# Oryza sativa Methionyl-tRNA synthetase-like protein (Os01g0821800)

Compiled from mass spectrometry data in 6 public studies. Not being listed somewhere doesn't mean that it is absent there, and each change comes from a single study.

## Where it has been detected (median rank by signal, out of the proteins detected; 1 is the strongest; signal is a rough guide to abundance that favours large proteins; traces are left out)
- seed; rank 760 of 6000 (1 study)
- leaf; rank 1000 of 7700 (4 studies, 760 to 5500)
- seedling; rank 960 of 4200 (1 study)
- shoot; rank 1100 of 4300 (1 study)
- shoot (Oryza sativa with Rhizoctonia solani); rank 1200 of 4300 (1 study)

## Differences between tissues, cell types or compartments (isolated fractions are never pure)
- seed vs leaf [Oryza sativa]: 1.7x higher (n=3)